## Lysophosphatidylcholine acyltransferase 2 (LPCAT2), Sus scrofa

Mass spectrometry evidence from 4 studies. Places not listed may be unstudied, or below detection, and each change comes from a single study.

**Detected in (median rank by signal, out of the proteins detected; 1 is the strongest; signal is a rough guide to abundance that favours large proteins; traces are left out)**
  breast — #1300 of 2200 (1 study)
  lung — #2300 of 6100 (1 study)
  endometrium — #2500 of 5100 (1 study)
  lung — #2700 of 4600 (1 study)